Title: Pudp – Pseudouridine-5'-phosphatase, Mus musculus [Q9D5U5]

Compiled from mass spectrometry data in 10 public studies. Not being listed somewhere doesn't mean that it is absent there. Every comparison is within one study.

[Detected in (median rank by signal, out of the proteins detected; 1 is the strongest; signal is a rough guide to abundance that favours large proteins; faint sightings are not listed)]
sperm [#690 of 4200 (3 studies, 470 to 2800)]
testis [#2100 of 7200 (4 studies, 1200 to 4700)]
round spermatids [#2700 of 6100 (2 studies, 990 to 4500)]

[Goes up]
early diplotene vs late pachytene spermatocytes — sorted male germ cells from mouse testis — 4x (n=3)
young plasma sEV injection vs PBS injection — testis of 21-month-old male C57BL/6J mice — 1.5x (n=4)

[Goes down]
human aromatase overexpression (AROM+) vs wild type — testis of 11-month-old male mice — 3x (n=3)